yliI – Aldose sugar dehydrogenase, Pseudomonas putida

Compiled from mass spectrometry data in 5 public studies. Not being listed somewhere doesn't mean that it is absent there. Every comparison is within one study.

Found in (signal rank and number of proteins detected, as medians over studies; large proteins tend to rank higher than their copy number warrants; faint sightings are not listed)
- cultured cells — rank 1400 of 2600 (3 studies, 340 to 2500)

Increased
- isoprenol vs no isoprenol [Pseudomonas putida KT2440 strain HGL0640 cultured in M9 glucose medium]: quantified only in 0640 isoprenol (n=3)
- acetate vs glucose as sole carbon source [rhamnolipid-producing Pseudomonas putida JAG1 (KT2440 derivative) cells grown in M9 mineral medium]: 1.7x (n=5)

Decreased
- p-coumarate added to D-alanine and L-malate vs D-alanine and L-malate alone [engineered Pseudomonas putida KT2440 strain grown in M9 minimal medium]: 3.1x (n=3)